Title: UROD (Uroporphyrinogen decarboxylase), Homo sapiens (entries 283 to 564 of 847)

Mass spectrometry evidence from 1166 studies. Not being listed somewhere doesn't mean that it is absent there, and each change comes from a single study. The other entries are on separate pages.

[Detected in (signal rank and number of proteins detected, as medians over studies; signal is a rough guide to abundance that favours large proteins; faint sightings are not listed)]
mature monocyte-derived dendritic cells (Homo sapiens with human herpesvirus 1): #1400 of 3800 (1 study)
A375 cells: #1700 of 6000 (13 studies, middle half 1200 to 2100)
Huh-7 Lunet cells: #1200 of 2700 (1 study)
MUTZ-3 cells: #1400 of 4200 (1 study)
MFM223 and MDA-MB-231 cells: #1900 of 6900 (1 study)
SKM-1 cells: #1700 of 6000 (1 study)
ovarian tumor: #1900 of 7300 (3 studies, 1400 to 2400)
trophectoderm-like cells: #2100 of 8600 (1 study)
MD55A3 cells: #2000 of 7700 (1 study)
HT-1080 cells: #1600 of 5000 (5 studies, 780 to 2600)
HFFF2 cells: #1800 of 6700 (1 study)
Mono-Mac-6 cells: #1700 of 6000 (1 study)
HMC3 cells: #2000 of 8100 (2 studies, 690 to 3400)
urothelial cells (Homo sapiens with BK polyomavirus): #2000 of 7500 (1 study)
pluripotent stem cell-derived neurons: #1400 of 4100 (1 study)
QBI-293 cells: #1900 of 7000 (1 study)
SaOS-2 cells: #1700 of 5400 (2 studies, 1500 to 1800)
SD-1 cells: #1700 of 5700 (1 study)
Jurkat cells: #1800 of 6200 (17 studies, middle half 1400 to 2300)
ventricular zone: #1200 of 2600 (1 study)
ARPE-19 cells: #1900 of 6600 (2 studies, 940 to 2800)
A-498 cells: #1700 of 5300 (2 studies, 1500 to 1900)
neural stem cells: #2100 of 8400 (2 studies, 2000 to 2300)
UPMD2 cells: #1300 of 3200 (1 study)
monocyte-derived mature dendritic cells: #1400 of 3900 (1 study)
iPSC-derived macrophages: #1600 of 4500 (4 studies, 1300 to 1900)
UM-UC-3 cells: #1700 of 5200 (1 study)
TEX cells: #1900 of 6800 (1 study)
A431 cells: #1800 of 6200 (4 studies, 1300 to 2600)
skin fibroblasts: #1500 of 4300 (8 studies, middle half 1100 to 1900)
dental pulp stem cells: #1500 of 4400 (1 study)
DKFZ-BT40 cells: #1800 of 5600 (1 study)
SK-HEP-1 cells: #1400 of 3600 (1 study)
THP-1 cells: #1600 of 4800 (16 studies, middle half 1400 to 2200)
mature monocyte-derived dendritic cells (Homo sapiens with human herpesvirus 2): #1500 of 3800 (1 study)
retinal pigment epithelium: #2000 of 7100 (1 study)
AML cells: #1800 of 5800 (4 studies, 1000 to 3900)
granulosa cells: #1500 of 4000 (4 studies, 1300 to 1800)
kidney: #1500 of 3900 (5 studies, 1400 to 2200)
LM2 cells: #2000 of 7400 (1 study)
liver: #1600 of 4800 (17 studies, middle half 1500 to 1900)
HK-2 cells (Homo sapiens with Severe acute respiratory syndrome coronavirus 2): #1600 of 4300 (1 study)
LN-229 cells: #1300 of 2900 (1 study)
A549-ACE2 cells (Homo sapiens with Severe acute respiratory syndrome-related coronavirus): #1800 of 5700 (1 study)
pericytes: #1900 of 6500 (1 study)
fibroblasts (Homo sapiens with human cytomegalovirus): #1900 of 6600 (1 study)
lung adenocarcinoma cells: #2000 of 7100 (2 studies, 1800 to 2200)
urothelial cells: #2100 of 7500 (1 study)
OCI-AML2 cells: #1700 of 5200 (2 studies, 1500 to 2000)
IGROV1 cells: #1700 of 5200 (1 study)
pancreatic neuroendocrine neoplasm: #2000 of 7000 (1 study)
EGI-1 cells: #1800 of 5800 (1 study)
liver metastasis: #2000 of 7000 (1 study)
KM12 cells: #2000 of 6700 (1 study)
RC-K8 cells: #2200 of 7800 (1 study)
HaCaT cells: #2200 of 8400 (3 studies, 2200 to 2500)
NCI-H1975 cells: #1800 of 5500 (2 studies, 1400 to 2200)
frontal lobe: #1300 of 3000 (1 study)
HFF-1 cells (Homo sapiens with Human betaherpesvirus 5): #1800 of 5100 (1 study)
monocyte-derived mature dendritic cells (Homo sapiens with Human alphaherpesvirus 1): #1500 of 3900 (1 study)
iPS cells: #1500 of 3800 (4 studies, 1400 to 2300)
patient-derived tumoroids: #2000 of 6600 (1 study)
fibroblasts: #2000 of 6800 (5 studies, 1400 to 4600)
pericytes (Homo sapiens with Severe acute respiratory syndrome coronavirus 2): #2000 of 6500 (1 study)
T cells: #1500 of 3700 (5 studies, 1000 to 3400)
activated CD4+ T cells: #1500 of 3400 (1 study)
cytotrophoblast progenitor cells: #1300 of 2900 (1 study)
myocardium: #1900 of 6000 (1 study)
H226 cells: #1400 of 3100 (1 study)
retina: #1600 of 4100 (2 studies, 920 to 2300)
prostate cancer organoids: #2100 of 7100 (1 study)
U937 cells: #1800 of 5400 (6 studies, 1200 to 3700)
K029A cells: #2000 of 6600 (1 study)
RD cells: #2200 of 7700 (2 studies)
MKL-1 cells (Homo sapiens with Merkel cell polyomavirus): #1600 of 3900 (1 study)
fibroblasts (Homo sapiens with Murine respirovirus): #2200 of 7300 (1 study)
ReN-derived astrocytes: #1200 of 2300 (1 study)
kidney organoids: #1600 of 3800 (2 studies, 790 to 2300)
pericytes (Homo sapiens with Human immunodeficiency virus 1 with Severe acute respiratory syndrome coronavirus 2): #2000 of 6500 (1 study)
aortic smooth muscle cells: #1800 of 5300 (1 study)
ACH-3P cells: #1300 of 2600 (1 study)
monocyte-derived mature dendritic cells (Homo sapiens with Human alphaherpesvirus 2): #1600 of 3900 (1 study)
SCC13 cells: #1700 of 4400 (1 study)
keratinocytes: #1600 of 4000 (5 studies, 1100 to 2600)
Huh7 cells (Homo sapiens with Severe acute respiratory syndrome coronavirus 2): #2000 of 5900 (2 studies, 1900 to 2000)
glioma stem cells: #2100 of 7000 (3 studies, 2000 to 2400)
skin tumor: #2100 of 6500 (1 study)
JeKo-1 cells: #1900 of 5500 (1 study)
limbal epithelial stem cells: #1600 of 4100 (1 study)
bone marrow mesenchymal stromal cells: #1800 of 4800 (2 studies, 1300 to 2300)
RS4;11 cells: #2000 of 5800 (1 study)
Panc-1 cells: #2000 of 6200 (6 studies, 1200 to 2500)
macrophages: #1600 of 3600 (2 studies, 1400 to 1800)
pheochromocytoma cells: #1600 of 3600 (1 study)
teratoma: #1500 of 3400 (1 study)
pancreas: #1700 of 4500 (5 studies, 650 to 2400)
differentiated neural progenitor cells: #2000 of 5900 (1 study)
skin organoid epidermis: #2200 of 7100 (1 study)
low-density neutrophils: #1500 of 3200 (1 study)
Huh7 cells (Homo sapiens with Dengue virus): #1100 of 1800 (1 study)
SK-N-SH cells: #1500 of 3300 (1 study)
induced regulatory T cells: #1500 of 3500 (1 study)
U251 cells: #1900 of 5400 (3 studies, 1100 to 2800)
Caki-1 cells: #1400 of 2800 (2 studies, 590 to 2200)
tumor pericytes: #2000 of 5600 (1 study)
EA.hy926 cells: #2300 of 7900 (2 studies, 1500 to 3200)
kidney tubulointerstitium: #2200 of 6800 (1 study)
telencephalic organoids: #2000 of 5900 (1 study)
HFFF-TERT fibroblasts (Homo sapiens with human cytomegalovirus): #2000 of 5800 (1 study)
lymphoblastoid cells: #1600 of 3600 (2 studies, 1400 to 1700)
lung: #1800 of 4700 (7 studies, 950 to 2900)
HFFF-TERT fibroblasts: #2200 of 6900 (2 studies, 1600 to 2700)
B-ALL cells: #1100 of 1800 (1 study)
memory T cells: #2000 of 5500 (1 study)
OMM2.5 cells: #1500 of 3400 (1 study)
hTERT-BJ-5ta fibroblasts: #1300 of 2300 (1 study)
induced neurons: #2100 of 6400 (5 studies, 2000 to 3500)
bronchoalveolar lavage fluid: #1100 of 1800 (1 study)
meibomian gland carcinoma cells: #1600 of 3800 (1 study)
A375R cells: #2000 of 5600 (1 study)
DKFZ-BT66 cells: #2000 of 5700 (1 study)
SiHa cells (Homo sapiens with Human papillomavirus type 16): #1700 of 3900 (1 study)
HFFF-TERT fibroblasts (Homo sapiens with Vaccinia virus): #2200 of 6900 (2 studies, 1700 to 2800)
iPSC-derived podocytes: #1600 of 3400 (1 study)
pancreatic islets: #1800 of 4700 (3 studies, 1600 to 3200)
carotid artery: #1300 of 2200 (1 study)
frontal cortex: #1700 of 3900 (4 studies, 1700 to 2200)
BJ fibroblasts: #1400 of 2500 (1 study)
HCT116 cells: #2000 of 5400 (32 studies, middle half 1700 to 2600)
ECRF24 cells: #1600 of 3300 (1 study)
SK-N-SH cells (Homo sapiens with West Nile virus): #1500 of 3200 (1 study)
OCI-Ly1 cells: #2400 of 7900 (1 study)
WM239A cells: #2300 of 7200 (1 study)
451Lu cells: #1700 of 4000 (1 study)
ERα-CALUX cells: #1900 of 4700 (1 study)
kidney cortex: #1900 of 4600 (2 studies, 1700 to 2000)
AsPC-1 cells: #2000 of 5300 (2 studies, 1100 to 3000)
BT-549 cells: #2100 of 5900 (4 studies, 1700 to 4700)
MDA-MB-436 cells: #1100 of 1600 (1 study)
C3A cells: #1600 of 3400 (1 study)
SCC61 cells: #1600 of 3300 (1 study)
adipose-derived stem cells: #1500 of 3100 (1 study)
PC-3 and PC-3M cells: #1400 of 2600 (1 study)
BT12 cells: #1300 of 2400 (1 study)
occipital artery: #1800 of 4200 (1 study)
A431/CCKBR cells: #1700 of 3500 (1 study)
monocytes: #1600 of 3400 (2 studies, 1500 to 1800)
meninges: #1500 of 2800 (2 studies, 1300 to 1700)
22Rv1 cells: #2000 of 5100 (9 studies, middle half 1200 to 2100)
rectal cancer: #1800 of 4000 (1 study)
U1 cells (Homo sapiens with Human immunodeficiency virus 1): #2300 of 6400 (1 study)
colorectal adenoma: #2000 of 5200 (2 studies, 1700 to 2400)
HLE-B3 cells: #1900 of 4600 (1 study)
myoblasts: #1500 of 2700 (2 studies, 1300 to 1600)
NALM-6 cells: #2600 of 8100 (1 study)
trophectoderm stem cells: #1600 of 3000 (1 study)
SQ20B cells: #1600 of 3200 (1 study)
NCI-H23 cells: #2100 of 5400 (2 studies, 1500 to 2700)
NBL-S cells: #1800 of 3900 (1 study)
sonicate fluid: #1200 of 1900 (2 studies, 690 to 1800)
lung tumor: #2000 of 4700 (5 studies, 1300 to 3400)
temporal artery: #1900 of 4200 (1 study)
CCRF-CEM cells: #1700 of 3600 (1 study)
OCI-AML3 cells: #1900 of 4300 (3 studies, 1900 to 2200)
differentiated neurons: #1600 of 3200 (1 study)
SK-N-SH cells (Homo sapiens with Severe acute respiratory syndrome coronavirus 2): #2000 of 4600 (1 study)
SK-N-SH cells (Homo sapiens with Japanese encephalitis virus): #1600 of 3200 (1 study)
NB4 cells: #2000 of 4900 (2 studies, 1900 to 2100)
hepatocytes: #1900 of 4100 (7 studies, 1100 to 3600)
myotubes: #1700 of 3500 (2 studies, 1400 to 2000)
AMO-1 cells: #2100 of 5300 (1 study)
tonsil: #2100 of 5000 (1 study)
JSQ-3 cells: #1700 of 3300 (1 study)
HPAF-II cells: #1700 of 3400 (2 studies, 1200 to 2300)
tear fluid: #1600 of 3100 (4 studies, 1200 to 1900)
triple-negative breast cancer cells: #1400 of 2300 (1 study)
skeletal muscle myotubes: #1700 of 3400 (2 studies, 1200 to 2200)
Huh7 cells (Homo sapiens with SARS coronavirus): #2300 of 6500 (1 study)
cortical organoids: #2000 of 4900 (4 studies, 1600 to 2600)
hepatic stellate cells: #2300 of 6400 (1 study)
HEK293T cells (Homo sapiens with Severe acute respiratory syndrome coronavirus 2): #2100 of 5200 (1 study)
visceral adipose tissue: #1300 of 2000 (2 studies, 920 to 1700)
left ventricle: #2200 of 5600 (4 studies, 2100 to 2700)
MCF10A cells: #2000 of 4900 (8 studies, middle half 1800 to 2400)
interventricular septum: #2200 of 5400 (1 study)
SU.86.86 cells: #2600 of 7900 (1 study)
LNCaP-abl cells: #1300 of 1900 (1 study)
hippocampal graft (Homo sapiens with Mus musculus): #2600 of 7600 (1 study)
SGBS preadipocytes: #1500 of 2600 (1 study)
thyroid gland: #1900 of 4100 (2 studies, 1400 to 2400)
cancer cell lines: #2500 of 6900 (2 studies, 2100 to 2900)
RD cells (Homo sapiens with Enterovirus A71): #1500 of 2600 (1 study)
SW480 and SW620 cells: #1800 of 3700 (1 study)
CFPAC-1 cells: #1400 of 2200 (2 studies, 1200 to 1600)
oral squamous cell carcinoma: #2000 of 4600 (1 study)
embryonic stem cells: #2500 of 7200 (5 studies, 1400 to 2800)
Calu-3 cells (Homo sapiens with Severe acute respiratory syndrome coronavirus 2): #2600 of 7400 (4 studies, 1800 to 3500)
Ishikawa cells: #2200 of 5400 (2 studies, 1200 to 3200)
head and neck squamous cell carcinoma tumor: #2900 of 9200 (1 study)
iPSC-derived midbrain progenitor cells: #2400 of 6700 (1 study)
CD8+ T cell clones: #1600 of 2800 (1 study)
LN-18 cells: #1400 of 2300 (1 study)
NCI-H838 cells: #1700 of 3100 (1 study)
iPSC-derived astrocytes: #2500 of 6900 (2 studies, 2200 to 2900)
pancreatic tumor: #2700 of 8200 (2 studies, 2400 to 3100)
circulating osteoprogenitor cells: #1600 of 2900 (1 study)
perirhinal cortex: #2100 of 4900 (1 study)
CD4+ T cells: #2700 of 7700 (2 studies, 1300 to 4000)
A549 cells: #2400 of 6500 (21 studies, middle half 2200 to 2600)
epidermal keratinocytes: #1500 of 2600 (2 studies, 740 to 2300)
white matter: #2500 of 6900 (1 study)
myoblasts (Homo sapiens with Zika virus): #1700 of 3300 (1 study)
Patu-T cells: #1600 of 2800 (1 study)
HPB-ALL cells: #1700 of 3200 (1 study)
HGEK-16 gingival keratinocytes (Homo sapiens with Aggregatibacter aphrophilus): #1800 of 3300 (1 study)
Hs 578T cells: #2300 of 5600 (2 studies, 1700 to 2900)
bone marrow leukemic blasts: #1400 of 2200 (1 study)
carotid atherosclerotic plaque: #2000 of 4400 (1 study)
skeletal muscle: #2000 of 4200 (5 studies, 1200 to 3500)
SUIT-2 cells: #1400 of 2100 (1 study)
pancreatic duct-like organoids: #2200 of 5200 (2 studies, 2000 to 2500)
PSN1 cells: #2900 of 8900 (1 study)
OVCAR-3 cells: #2900 of 8700 (2 studies, 2100 to 3700)
mammary epithelial and breast cancer cell lines: #2000 of 4300 (1 study)
Hs 766T cells: #1500 of 2400 (2 studies, 1400 to 1600)
bone marrow plasma cells: #2200 of 4900 (2 studies, 1800 to 2600)
ChiPS4 cells: #1900 of 3900 (1 study)
colon: #2400 of 5800 (2 studies, 1800 to 3000)
regulatory T cells: #1700 of 3100 (1 study)
HCC1937 cells: #2000 of 4100 (1 study)
PEER cells: #1800 of 3400 (1 study)
meningioma: #1500 of 2100 (1 study)
HGEK-16 gingival keratinocytes (Homo sapiens with Aggregatibacter aphrophilus with Aggregatibacter actinomycetemcomitans): #1800 of 3300 (1 study)
enteroids: #2500 of 6300 (1 study)
WM-266-4 cells: #1600 of 2500 (1 study)
hepatic progenitor cells: #1800 of 3400 (1 study)
MCF-7 cells: #2300 of 5400 (21 studies, middle half 1900 to 2600)
gastric cancer cell lines: #2800 of 7500 (1 study)
HGEK-16 gingival keratinocytes: #1800 of 3100 (1 study)
colorectal tumor: #2300 of 5100 (4 studies, 1800 to 4000)
KARPAS-45 cells: #1800 of 3400 (1 study)
conventional CD4+ T cells: #1700 of 3000 (1 study)
Caco-2 cells: #2300 of 5200 (5 studies, 2000 to 3300)
H4 neuroglioma cells: #1900 of 3500 (1 study)
naive T cells: #2400 of 5400 (1 study)
SUP-T1 cells: #1800 of 3100 (1 study)
VCaP cells: #2600 of 6300 (2 studies, 2100 to 3000)
PeTa cells: #2000 of 3700 (1 study)
right ventricle myocardium: #1700 of 2600 (1 study)
cerebellum: #1800 of 3300 (1 study)
glioblastoma stem cells: #1900 of 3400 (1 study)
HEK293A cells: #2100 of 4400 (1 study)
SK-OV-3 cells: #2200 of 4400 (4 studies, 1400 to 2500)
iPSC-derived neurons: #2700 of 6800 (6 studies, 2200 to 2900)
iPSC-derived astrocytes (Homo sapiens with JC polyomavirus): #2800 of 7600 (1 study)
SW48 cells: #1900 of 3400 (1 study)
SKOV3-IP1 cells: #2600 of 6300 (1 study)
HK-2 cells: #2200 of 4600 (2 studies, 1900 to 2500)
pancreatic ductal adenocarcinoma xenograft (Homo sapiens with Mus musculus): #1700 of 2800 (1 study)
P12-ICHIKAWA cells: #1900 of 3300 (1 study)
osteoblasts: #2800 of 7100 (1 study)
brain: #2300 of 5100 (3 studies, 2300 to 3200)
naive pluripotent stem cells: #2200 of 4300 (1 study)
diffuse intrinsic pontine glioma cells: #1700 of 2600 (1 study)
NCH82 cells: #1700 of 2600 (1 study)
CD8+ CAR-T cells: #2600 of 6400 (1 study)
high-grade glioma: #2000 of 3500 (2 studies, 1500 to 2400)
AGS cells: #2400 of 5300 (3 studies, 1700 to 2500)
transplanted colon organoids: #2300 of 4700 (1 study)
A549 cells (Homo sapiens with Severe acute respiratory syndrome coronavirus 2): #2600 of 6000 (2 studies, 2500 to 2600)
A549-hACE2 cells: #2700 of 6700 (1 study)
brown adipocytes: #1800 of 3100 (1 study)
cartilage chondrocytes: #1900 of 3100 (1 study)
SK-N-BE(2) cells (Homo sapiens with Human alphaherpesvirus 3): #2500 of 5600 (1 study)
BE(2)-C cells: #2500 of 5400 (2 studies, 2300 to 2700)
1BR3-hTERT cells: #2900 of 7400 (1 study)
BT-474 cells: #2600 of 6100 (3 studies, 2500 to 2800)
iPSC-derived neuronal cells: #2900 of 7600 (1 study)
SW1463 cells: #3100 of 8600 (1 study)
NCI-H1650 cells: #2000 of 3300 (1 study)
IMR-32 cells: #1900 of 3200 (1 study)
SW1990 cells: #2800 of 7000 (1 study)